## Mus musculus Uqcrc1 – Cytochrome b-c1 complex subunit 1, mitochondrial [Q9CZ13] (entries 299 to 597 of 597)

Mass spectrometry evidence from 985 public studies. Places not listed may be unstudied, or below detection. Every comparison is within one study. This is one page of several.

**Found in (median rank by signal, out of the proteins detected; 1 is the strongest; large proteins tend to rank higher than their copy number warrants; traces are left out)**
- mini-oocytes | #770 of 6000 (1 study)
- seminal vesicle | #240 of 560 (1 study)
- activated splenocytes | #710 of 5000 (1 study)
- NIH-3T3 cells | #650 of 4300 (9 studies, middle half 510 to 830)
- MPC3 cells | #510 of 2500 (1 study)
- oocytes | #460 of 2000 (8 studies, middle half 300 to 590)
- macrophages | #770 of 5500 (2 studies, 700 to 840)
- CGR8 cells | #810 of 6000 (1 study)
- KP-1 cells | #630 of 3600 (1 study)
- pancreatic cancer organoids | #750 of 5100 (1 study)
- T-cell blasts | #670 of 4100 (1 study)
- lens | #580 of 3100 (2 studies, 380 to 790)
- pericytes | #750 of 5000 (1 study)
- metaphase II oocytes | #430 of 1600 (1 study)
- PMJ2-R cells | #210 of 370 (1 study)
- intestinal villus | #350 of 1000 (1 study)
- neocortex | #780 of 5100 (1 study)
- skin | #560 of 2600 (4 studies, 440 to 750)
- full-grown oocytes | #620 of 3200 (2 studies, 340 to 900)
- LLC cells | #810 of 5500 (1 study)
- tail tendon | #530 of 2300 (1 study)
- reticulocytes | #490 of 2000 (1 study)
- synovial fluid cells | #630 of 3100 (1 study)
- Paneth cells (Mus musculus with Salmonella enterica) | #760 of 4600 (1 study)
- immortalized bone marrow-derived macrophages | #750 of 4400 (5 studies, 340 to 1500)
- Pfa1 cells | #720 of 4100 (1 study)
- Hepa 1-6 cells | #890 of 6100 (2 studies, 440 to 1300)
- tenocytes | #910 of 6200 (1 study)
- calvarial osteoblasts | #800 of 4800 (1 study)
- CLU177 cells | #750 of 4100 (1 study)
- TtT/GF cells | #540 of 2000 (1 study)
- Hoxb8-FL cells | #640 of 2600 (1 study)
- KPK cells | #760 of 3700 (1 study)
- bone marrow-derived macrophages (Mus musculus with Mycobacterium avium) | #600 of 2100 (1 study)
- Th17 cells | #880 of 4600 (2 studies, 520 to 1200)
- RIL-175 cells | #580 of 1900 (1 study)
- bone marrow stromal cells | #380 of 800 (1 study)
- nucleus pulposus | #880 of 4300 (1 study)
- cornea | #460 of 1100 (1 study)
- mast cells | #1100 of 6600 (1 study)
- Pfa1 embryonic fibroblasts | #610 of 1900 (1 study)
- monocytic MDSCs | #610 of 1900 (1 study)
- urine | #640 of 2000 (1 study)
- saliva | #760 of 2700 (1 study)
- skin fibroblasts | #1100 of 5400 (1 study)
- lung tumor-derived cells | #650 of 1800 (1 study)
- N9 microglia | #1200 of 6300 (1 study)
- hepatocellular carcinoma tumor | #510 of 1100 (1 study)
- bone marrow inflammatory monocytes | #1300 of 6700 (1 study)
- RAW264.7 cells (Mus musculus with Streptococcus suis) | #830 of 2800 (1 study)
- cochlea | #560 of 1300 (1 study)
- induced regulatory T cells | #970 of 3800 (1 study)
- cardiac endothelial cells | #730 of 2100 (1 study)
- Th2 cells | #1400 of 7200 (2 studies, 1000 to 1700)
- dendritic cells | #380 of 560 (1 study)
- rod photoreceptors | #530 of 1100 (1 study)
- MH22a cells | #1300 of 6300 (1 study)
- middle cerebral artery | #550 of 1100 (1 study)
- midbrain | #1200 of 5100 (1 study)
- ML-1 cells | #1500 of 7000 (1 study)
- activated T cells | #900 of 2300 (1 study)
- intestinal crypt (Paneth cell-enriched) | #620 of 1000 (1 study)
- feces | #630 of 990 (1 study)
- E0771 cells | #1900 of 6000 (1 study)
- blood myeloid cells | #1900 of 6000 (1 study)
- pancreatic ductal adenocarcinoma xenograft (Homo sapiens with Mus musculus) | #1600 of 2800 (1 study)
- mammary xenograft tumor (Homo sapiens with Mus musculus) | #5700 of 8300 (1 study)

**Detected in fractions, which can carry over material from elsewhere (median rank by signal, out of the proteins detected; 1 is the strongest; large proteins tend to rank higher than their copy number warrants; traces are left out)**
- prefrontal cortex, synaptic membranes | #6 of 3100 (1 study)
- heart, integral membranes | #6 of 1100 (1 study)
- hippocampus, synaptic membranes | #18 of 2900 (1 study)
- heart, membranes | #22 of 3800 (2 studies, 16 to 29)
- kidney tubular epithelial cells, mitochondria | #17 of 1400 (1 study)
- striatum, synaptic mitochondria | #15 of 1000 (1 study)
- brain, mitochondria | #23 of 2400 (3 studies, 18 to 34)
- brown adipose tissue, mitochondria | #17 of 1100 (7 studies, 9 to 40)
- cerebellum, synaptic membranes | #30 of 3000 (1 study)
- kidney, mitochondria | #20 of 1100 (2 studies, 18 to 21)
- heart, mitochondria | #18 of 890 (16 studies, middle half 14 to 23)
- kidney, extracted fraction | #30 of 2300 (1 study)
- skeletal muscle, integral membranes | #21 of 1100 (1 study)
- kidney, integral membranes | #27 of 1700 (1 study)
- skeletal muscle, mitochondria | #12 of 340 (3 studies, 7 to 38)
- hippocampus, synaptosomes | #58 of 3900 (6 studies, 35 to 260)
- intestinal organoids, mitochondria | #53 of 2700 (1 study)
- brown adipocytes, mitochondria | #62 of 3200 (1 study)
- synaptosomes | #54 of 2300 (2 studies, 47 to 62)
- hippocampus, P2 membrane fraction | #63 of 2900 (1 study)
- triceps brachii muscle, soluble fraction | #32 of 720 (1 study)
- forebrain, integral membranes | #55 of 1900 (1 study)
- skeletal muscle, soluble fraction | #69 of 3100 (1 study)
- retina, membranes | #70 of 2600 (2 studies, 66 to 75)
- striatum, synaptic membranes | #71 of 2700 (2 studies, 63 to 79)
- brain, membranes | #84 of 3700 (4 studies, 35 to 97)
- retina photoreceptor segments, photoreceptor segments | #77 of 3000 (1 study)
- heart, amyloid fibrils | #25 of 310 (1 study)
- cerebellar neurons, axons | #49 of 1100 (1 study)
- skeletal muscle, myofibrillar fraction | #49 of 1100 (1 study)
- heart, decellularized extracellular matrix | #77 of 2600 (1 study)
- spinal cord, insoluble fraction | #93 of 3800 (1 study)
- bone marrow, membranes | #140 of 8500 (1 study)
- striatum synaptosomes, synaptosomes | #77 of 2500 (1 study)
- liver, mitochondria | #62 of 1600 (9 studies, middle half 44 to 68)
- liver, cytoplasm | #120 of 6600 (1 study)
- intestine, integral membranes | #70 of 1900 (1 study)
- brain microvessels, microvascular fragments | #150 of 9100 (1 study)
- hippocampus, autophagic vesicles | #70 of 1800 (1 study)
- neocortex, polysomes | #74 of 2000 (1 study)
- hippocampus, FACS-sorted mossy fiber synaptosomes | #83 of 2400 (1 study)
- inferior colliculus, synaptosome-enriched P2 fraction | #120 of 4700 (1 study)
- brain, mitochondrial-derived vesicles | #31 of 330 (1 study)
- striatum, synaptosomes | #110 of 4300 (2 studies, 89 to 140)
- heart left ventricle, soluble fraction | #110 of 3800 (1 study)
- primary hepatocytes, insoluble fraction | #93 of 2200 (1 study)
- GT1-7 cells, mitochondria | #120 of 3400 (1 study)
- urinary bladder, integral membranes | #86 of 1800 (1 study)
- brain, synaptoneurosomes | #130 of 4300 (1 study)
- brain and spinal cord, myelin | #140 of 4400 (1 study)
- cerebral cortex, synaptosomes | #170 of 6400 (2 studies, 130 to 220)
- cerebral cortex, synaptic fraction | #90 of 1700 (1 study)
- spleen, integral membranes | #110 of 2200 (1 study)
- C2C12 cells, nucleus | #180 of 5800 (1 study)
- embryonic stem cells, nucleus | #200 of 6700 (1 study)
- lung, integral membranes | #110 of 2200 (1 study)
- cortical neurons, axons | #82 of 1100 (1 study)
- liver, membranes | #150 of 3500 (1 study)
- adipocytes, extracellular vesicles | #110 of 1800 (1 study)
- gastrocnemius muscle, soluble fraction | #170 of 4300 (1 study)
- cerebral cortex, synaptic membranes | #91 of 1100 (1 study)
- hippocampus, plaque penumbra 1 | #53 of 360 (1 study)
- splenic dendritic cells, intracellular compartment | #110 of 1500 (1 study)
- triceps brachii muscle, myofibrillar fraction | #62 of 460 (1 study)
- cortical neuron soma, soma | #220 of 5800 (1 study)
- GT1-7 cells, light organelle pellet | #170 of 3500 (1 study)
- hippocampus, plaque penumbra 2 | #62 of 440 (1 study)
- frontal cortex, synaptosomes | #170 of 3000 (1 study)
- striatum, crude synaptosomes | #89 of 830 (1 study)
- striatum, extracellular vesicles | #93 of 790 (1 study)
- brain, myelin | #81 of 600 (4 studies, 77 to 100)
- kidney, nuclear extract | #300 of 7200 (1 study)
- brain, synaptic vesicles | #200 of 3100 (1 study)
- hepatic stellate cells, membranes | #220 of 3900 (1 study)
- embryonic fibroblasts, membranes | #230 of 3700 (1 study)
- mesothelial cells, membranes | #290 of 6000 (1 study)
- small intestinal epithelial cells, membranes | #310 of 6400 (1 study)
- cerebral cortex, synaptoneurosomes | #290 of 5500 (2 studies, 39 to 540)
- brain, synaptosomes | #170 of 1800 (1 study)
- neocortex, 80S ribosomes | #190 of 2200 (1 study)
- liver, nuclear extract | #340 of 6500 (1 study)
- induced regulatory T cells, cell surface | #210 of 2400 (1 study)
- hippocampus, senile plaques | #69 of 250 (1 study)
- sciatic nerve, myelin | #140 of 1000 (1 study)
- stem cells, chromatin | #320 of 4300 (1 study)
- cortical neuron neurites, neurites | #370 of 4500 (1 study)
- brain, extracellular vesicles | #210 of 1300 (3 studies, 100 to 310)
- gonadal white adipocytes, culture medium | #500 of 6900 (1 study)
- splenic dendritic cells, plasma membrane | #220 of 1400 (1 study)
- skeletal muscle, insoluble fraction | #260 of 1800 (1 study)
- lung, nuclear extract | #540 of 7400 (1 study)
- brain, nucleus | #350 of 3100 (1 study)
- brain, pericentric heterochromatin | #340 of 2800 (1 study)
- cerebral cortex, cytosol | #600 of 8200 (1 study)
- skeletal muscle, cytosol | #260 of 1500 (1 study)
- Neuro-2a cells, soluble fraction | #240 of 1300 (1 study)
- retina outer nuclear layer, outer nuclear layer | #410 of 3200 (1 study)
- liver, extracellular vesicles | #280 of 1400 (1 study)
- dental epithelium, nucleus | #340 of 2000 (1 study)
- lung, extracellular vesicles | #400 of 2600 (1 study)
- pancreas, soluble fraction | #490 of 4000 (1 study)
- iKras PDAC cells, OOPS organic phase | #410 of 2600 (1 study)
- embryonic stem cells, cell surface | #270 of 1000 (1 study)
- M1 myeloid leukemia cells, cell surface | #300 of 990 (1 study)
- macrophages, ribosomes | #370 of 1400 (1 study)
- embryonic stem cells, nuclear extract | #630 of 3800 (1 study)
- tail tendon, soluble fraction | #520 of 2600 (1 study)
- liver, nucleus | #600 of 2800 (1 study)
- J774 macrophages, light membranes | #650 of 3100 (1 study)
- primary hepatocytes, culture medium | #650 of 2900 (1 study)
- embryonic stem cells, cytosol | #780 of 3300 (1 study)
- RAW264.7 cells, phagosomes | #730 of 2800 (1 study)
- primary myoblasts, cytoplasm | #870 of 3800 (1 study)
- T-cell blasts, T-cell immunological synaptosomes | #890 of 3300 (1 study)
- C2C12 cells, cytoplasm | #1400 of 6900 (1 study)
- brain endothelial cells, extracellular vesicles | #1300 of 4900 (1 study)

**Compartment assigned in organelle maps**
- mitochondrion | cortical neurons, primary neurons, kidney, liver, tibialis anterior muscle, E14TG2a cells, RAW264.7 cells

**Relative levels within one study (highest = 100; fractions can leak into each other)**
- heart mitochondria 100, brown adipose tissue mitochondria 68, liver mitochondria 35, kidney mitochondria 31
- right ventricle 100, left ventricle 59, left atrium 41, right atrium 37
- heart 100, kidney 58, skeletal muscle 52, cerebellum 52, down to spleen 33
- kidney 100, brain 68, liver 53
- kidney 100, lung 26, thymus 7, spleen 7
- brain nucleus 100, brain pericentric heterochromatin 51, liver nucleus 21, liver pericentric heterochromatin 7
- skeletal muscle 100, muscle-tendon junction 86, tendon 50
- heart 100, skeletal muscle 43, kidney 30, brain 25, down to spleen 3
- dorsal spinal cord 100, dorsal root ganglion 40, sciatic nerve 40, paw skin 20
- cone photoreceptors 100, retina 36, rod photoreceptors 30
- fractions of 4T1 cells: motile vesicles 100, blebbisomes 44, 2800 g pellet 30, large extracellular vesicles 7, down to small extracellular vesicles 1

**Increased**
- flow-sorted bone marrow neutrophils of adult mice; Candida albicans infection (5 days) vs PBS injection: 1.6× (n=3)
- brain of C57BL/6J mice; 4 weeks vs 1 week of age: 2.8× (n=9)
- brown adipose tissue of mice; 12 weeks high-fat diet vs chow diet, in wild type: 1.6× (n=4)
- C2C12 mouse myoblast cells; Zbed6 knockout vs wild type: 1.8×
- primary CD4+ T cells from mice transduced with an empty vector; CD3/CD28 activation for 48 h vs non-stimulated, empty vector: 1.5× (n=4)
- mouse embryonic fibroblasts and early iPSC colonies during reprogramming with Yamanaka factors; CYLD-deficient vs wild-type, day 3 of reprogramming: 1.9× (n=3)
- mouse embryonic fibroblasts and early iPSC colonies during reprogramming with Yamanaka factors; CYLD-deficient vs wild-type, day 4 of reprogramming: 1.9× (n=3)
- immortalized mouse embryonic fibroblasts; Lonp1 siRNA knockdown (48 h) vs non-targeting siRNA: 2.2× (n=3)
- immortalized mouse embryonic fibroblasts; Clpp knockout plus Lonp1 knockdown vs control: 3.1× (n=3)
- immortalized mouse embryonic fibroblasts; Lonp1 siRNA knockdown vs non-targeting siRNA, both in Clpp knockout cells: 2.1× (n=3)
- mouse embryonic fibroblasts; CLPP siRNA vs control, both treated with 1.5 mM IMT for 48 h: 1.9× (n=4)
- gastrocnemius muscle of adult male mice; COX10 knockout vs wild type: 1.6× (n=3)
- mouse HL-1 cardiomyocyte cells; hypoxia (10% O2) 48 h vs normoxia: 1.6× (n=3)
- inguinal white adipose tissue of adult male C57BL/6J mice; high-fat diet-induced obesity vs chow-fed control: 1.5× (n=5)
- mini-gut organoids grown from mouse Lgr5+ intestinal stem cells in Matrigel; differentiated enterocyte-like state (Wnt inhibition with IWP-2) vs crypt-like state (Wnt stimulation with CHIR99021): 1.6× (n=3)
- mini-gut organoids grown in Matrigel from mouse Lgr5+ intestinal stem cells; differentiated (Wnt inhibition, IWP-2) vs crypt-like (Wnt stimulation, CHIR99021): 1.6× (n=3)
- kidney of C57BL/6J mice; 4 weeks vs 1 week of age: 3.2× (n=10)
- liver of C57BL/6J mice; 4 weeks vs 1 week of age: 1.6× (n=10)
- primary hepatocytes isolated from liver of adult male C57BL/6NTac mice and 2D-cultured vs liver of adult male C57BL/6NTac mice; 24 h 2D culture of primary hepatocytes vs whole liver: 2.6× (n=8)
- subcutaneous white adipose tissue of male C57BL/6J mice; cold (5 °C) vs thermoneutral (30 °C), 3 weeks: 4.3× (n=5)
- white adipose tissue of mice; 5% protein vs 20% protein diet, both high-carbohydrate, wild type: 2.6× (n=4)

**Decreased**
- 3T3-L1 adipocytes differentiated in culture; Lactobacillus reuteri lysate vs untreated, day 8 of differentiation: 1.6× (n=4)
- adipocyte-derived extracellular vesicles from epididymal white adipose tissue of male C57BL/6J mice, isolated by ultracentrifugation; obese vs lean mice, ultracentrifugation-isolated AdEVs: 1.5× (n=4)
- membrane fraction of bone marrow cells from INR leukemic mice co-cultured with bone marrow endothelial cells; Compound 27 Elovl1 inhibitor (7 days) vs vehicle: 1.8× (n=3)
- brown adipose tissue of adult mice; germline Ucp1 knockout vs wild type: 1.6× (n=8)
- naive CD4 T cells sorted from lymph nodes of mice; Cct8 knockout vs wild type, resting: 2× (n=3)
- CD8+ T cells from wild-type mice; CD3/CD28 stimulation for 48 h vs not stimulated, Foxk1 knockout: 1.7× (n=4)
- EpCAM+ colonic epithelial cells sorted from distal colon of C57BL/6 mice; wild-type C. rodentium-attached cells (6 dpi) vs uninfected: 1.4× (n=3)
- EpCAM+ colonic epithelial cells sorted from distal colon of C57BL/6 mice; CRM12 C. rodentium-attached cells (6 dpi) vs uninfected: 1.3× (n=3)
- in vitro activated cytotoxic T lymphocytes from mouse, maintained in IL-2; Usp30 knockout vs wild type, IL-2 maintained: 2.4× (n=4)
- in vitro activated cytotoxic T lymphocytes from mouse, maintained in IL-2; Usp30 knockout vs wild type, both restimulated with anti-CD3 for 4.5 h: 2.3× (n=4)
- in vitro activated cytotoxic T lymphocytes from mouse, maintained in IL-2; Usp30 knockout vs wild type, both restimulated with anti-CD3 for 4.5 h plus cycloheximide: 2.4× (n=4)
- mouse E14Tg2a embryonic stem cells; 2iL to serum/LIF for 3 days vs 2iL: 1.5× (n=3)
- ribosome-associated proteins enriched by RAPIDASH from mouse E14 embryonic stem cells vs ribosome-containing sucrose cushion pellet from mouse E14 embryonic stem cells; RAPIDASH eluate vs sucrose cushion pellet: 1.4× (n=3)
- epididymal visceral white adipose tissue of mice; 8 weeks high-fat diet vs 8 weeks regular chow: 2.3× (n=5)
- epididymal visceral white adipose tissue of mice; 4 weeks high-fat diet then 4 weeks chow vs 8 weeks regular chow: 1.7× (n=5)
- ultrapure mitochondria isolated from hearts of 17-week-old mice; Ssbp1 knockout vs control: 6.9× (n=5)
- heart tissue of mice; heterozygous Chchd10 mutant knock-in vs wild type: 2× (n=4)
- Percoll-purified mitochondria from hearts of mice; Polrmt knockout vs control: 3.1× (n=9)
- Percoll-purified mitochondria from hearts of mice; Tfam knockout vs control: 5.5× (n=2)
- Percoll-purified mitochondria from hearts of mice; Mterf4 knockout vs control: 4.5× (n=4)
- Percoll-purified mitochondria from hearts of mice; Twnk knockout vs control: 1.9× (n=3)
- heart of mice fed regular chow or nicotinamide riboside chow; Taz knockout vs wild type, both on regular chow: 1.8× (n=6)
- NP-40 soluble fraction of left ventricles of 14-17 week old mice; Rbm20 P635L knock-in vs wild type: 1.5× (n=6)
- NP-40 soluble fraction of left ventricles of 14-17 week old mice; Rbm20 R636Q knock-in vs wild type: 1.8× (n=6)
- immortalized bone-marrow-derived macrophages from mice; Pam3CSK4 (100 ng/mL, 6 h) vs untreated: 2× (n=3)
- immortalized bone-marrow-derived macrophages from mice; Pam3CSK4 priming then transfected Kdo2-lipid A vs untreated: 1.8× (n=3)
- intestinal epithelial cells isolated from the colon of mice; wild-type Citrobacter rodentium infection vs uninfected: 1.5× (n=2)
- kidney of adult mice; unilateral ureteral obstruction vs sham operation: 3.7× (n=5)
- mitochondria isolated from liver of adult C3H/HeJ mice; DEN-induced tumor vs nontumor tissue of DEN-treated mice: 1.7× (n=9)
- liver of C57BL/6N-background mice; Apc/Smad4 intestinal cancer cachexia vs wild-type littermates, males: 1.4× (n=2)
- liver of BALB/c nude mice; SEKI melanoma xenograft cachexia vs tumour-free controls, females: 1.4× (n=2)
- liver of BALB/c nude mice; SEKI melanoma xenograft cachexia vs tumour-free controls, males: 1.3× (n=2)
- liver of male C57BL/6 mice; CCl4 vs olive oil control: 1.4× (n=3)
- liver of LAP-tTA/tetO-MYC mice; MYC-driven hepatocellular carcinoma (MYC on) vs normal liver (MYC off): 2.1× (n=9)
- liver tissue of adult male C57BL/6N mice on a chow diet; IMT vs vehicle, both on a chow diet: 2.5× (n=3)
- liver tissue of adult male C57BL/6N mice on a high-fat diet; IMT vs vehicle, both on a high-fat diet: 2.2× (n=3)
- ultrapure mitochondria isolated from liver of adult male C57BL/6N mice on a chow diet; IMT vs vehicle, both on a chow diet: 2.6× (n=3)
- ultrapure mitochondria isolated from liver of adult male C57BL/6N mice on a high-fat diet; IMT vs vehicle, both on a high-fat diet: 2.2× (n=3)
- livers of adult female mice after 24 h fasting; hepatocyte Tsc1 knockout with RagA GTP vs wild type: 1.3× (n=4)
- cytoplasmic fraction of livers from 3-month-old C57BL/6 mice; hepatocyte-specific Atg7 knockout vs control: 1.9×
- cytoplasmic fraction of livers from 3-month-old C57BL/6 mice; hepatocyte Atg7 knockout with p62 S351A vs control: 1.7×
- mouse NIH-3T3 fibroblasts; valinomycin vs vehicle: 1.8× (n=3)
- right ventricle of mice; Pkp2 conditional knockout vs control: 1.8× (n=5)
- skeletal muscle of C57BL/6N mice; CAG-TFAM overexpression vs control: 4.4× (n=4)
- back skin of mice; old vs young: 1.3× (n=4)

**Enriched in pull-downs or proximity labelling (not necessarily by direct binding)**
- APEX2 proximity-labelling streptavidin pull-downs from mouse C2C12 myoblasts; Twinkle-APEX2 vs empty vector: quantified only in Twinkle-APEX2 (n=3)
- APEX2 proximity-labelling streptavidin pull-downs from mouse C2C12 myoblasts; Twinkle-K320E-APEX2 vs empty vector: quantified only in K320E-APEX2 (n=3)
- Strep-Tactin pull-downs from short-term expanded primary CD4+ T cells of mice; CD5-OST pull-down vs wild-type control pull-down, not stimulated: 6.7× (n=3)
- Strep-Tactin pull-downs from short-term expanded primary CD4+ T cells of mice; CD5-OST pull-down vs wild-type control pull-down, anti-CD3 and anti-CD4 stimulation for 30 s: 4.4× (n=3)
- Strep-Tactin pull-downs from short-term expanded primary CD4+ T cells of mice; CD5-OST pull-down vs wild-type control pull-down, pervanadate for 300 s: 3.5× (n=3)
- streptavidin pull-downs of mitochondrial proximity-labeled proteins from dissociated kidney cells of healthy C57BL/6 mice; photocatalyst CAT-S labeling vs no-catalyst control: 2.4× (n=3)
- antibody-guided proximity-labeling pull-downs from mouse RAW264.7 macrophage cells; SSBP1 antibody vs PABPC1 antibody: 3.2× (n=3)
- sciatic nerve axoplasm of mice, pulled down with biotinylated RNA; B2 SINE 5' fragment RNA pull-down vs biotin-only pull-down: 4.1× (n=3)
- sciatic nerve axoplasm of mice, pulled down with biotinylated RNA; B2 SINE 3' fragment RNA pull-down vs biotin-only pull-down: 3.6× (n=3)

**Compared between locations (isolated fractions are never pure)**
- Mus musculus 4T1 cells; big EVs vs small EVs: quantified only in big EVs (n=3)
- extracellular vesicles from mouse 4T1 breast cancer cells; MoVes vs small EVs: 560× higher (n=3)
- extracellular vesicles from mouse 4T1 breast cancer cells; MoVes vs large EVs: 12× higher (n=3)
- Mus musculus; isolated brain endothelial cells vs full brain tissue: 1.8× lower (n=4)
- Mus musculus; dorsal spinal cord vs dorsal root ganglia: 2.4× higher (n=6)
- Mus musculus mitochondria; heart vs brown adipose tissue: 1.5× higher (n=5)
- Mus musculus; heart vs skeletal muscle: 1.9× higher (n=4)
- laser-capture microdissected regions of mouse small intestine; crypt region (Paneth cell-enriched) vs smooth muscle: 2.8× lower (n=3)
- Mus musculus; kidney vs brain: 1.5× higher (n=2)
- Mus musculus nuclear extract; kidney vs liver, ZT7: 3.5× higher (n=3)
- Mus musculus mitochondria; liver vs heart: 3× lower (n=5)
- Mus musculus; liver vs kidney: 1.3× lower (n=4)
- Mus musculus; lung vs kidney: 4.6× lower (n=3)
- Mus musculus nuclear extract; lung vs liver, ZT7: 2.2× higher (n=3)
- Mus musculus nuclear extract; lung vs liver, ZT10: 2.9× lower (n=3)
- Mus musculus; mesangial cells vs endothelial cells: 1.6× higher (n=5)
- Mus musculus; outer nuclear layer vs photoreceptor segments, in control mice: 7.1× lower (n=6)
- heart tissue of mice; right atrium vs right ventricle: 2.7× lower (n=3)
- Mus musculus; epithelial cell-enriched fraction vs whole jejunum tissue: 1.8× higher (n=9)
- Mus musculus T-cell blasts; TIS vs parental cell lysate: 4.2× lower (n=3)
- Mus musculus T-cell blasts; exosomes vs parental cell lysate: 8.3× lower (n=3)

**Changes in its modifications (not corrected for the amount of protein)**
- S212 phosphorylation (Q9CZ13): mouse 3T3-L1 adipocytes differentiated in culture; dexamethasone vs untreated, both insulin-stimulated: 2.1× higher (n=4)
- S212 phosphorylation (Q9CZ13): mouse 3T3-L1 adipocytes differentiated in culture; TNF vs untreated, both insulin-stimulated: 1.5× lower (n=4)
- S212 phosphorylation (Q9CZ13): mouse 3T3-L1 adipocytes differentiated in culture; dexamethasone vs untreated, both unstimulated: 2.1× higher (n=4)
- S212 phosphorylation (Q9CZ13): liver of mice; long-acting glucagon analogue vs vehicle, chow diet: 5.3× higher (n=4)
- S212 phosphorylation (Q9CZ13): liver of mice; long-acting glucagon analogue vs vehicle, wild type on high-fat diet: 3.6× higher (n=4)
- S212 phosphorylation (Q9CZ13): mouse NMuMG mammary epithelial cells stably expressing the indicated construct; Fgfr2 lacking exon 18 overexpression vs GFP: 2× lower (n=4)
- S212 phosphorylation (Q9CZ13): mouse NMuMG mammary epithelial cells stably expressing the indicated construct; Fgfr2 lacking exon 18 vs full-length Fgfr2: 1.7× lower (n=4)